**ATP2B1 (Calcium-transporting ATPase) in Cavia porcellus**

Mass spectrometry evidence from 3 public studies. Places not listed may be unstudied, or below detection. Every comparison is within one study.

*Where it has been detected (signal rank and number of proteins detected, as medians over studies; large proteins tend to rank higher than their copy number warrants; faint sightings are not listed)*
• retina	#110 of 6600 (1 study)
• choroid	#300 of 6700 (1 study)
• cochlea	#600 of 1300 (1 study)
• sclera	#1300 of 6100 (1 study)

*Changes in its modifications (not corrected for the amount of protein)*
• S1139 phosphorylation (XP_013014680.1): aortic constriction plus isoproterenol heart failure vs sham control [left ventricle free wall of guinea pig hearts]: 1.7-fold lower (n=4)
• S1142 phosphorylation (XP_013014680.1): aortic constriction plus isoproterenol heart failure vs sham control [left ventricle free wall of guinea pig hearts]: 1.7-fold lower (n=4)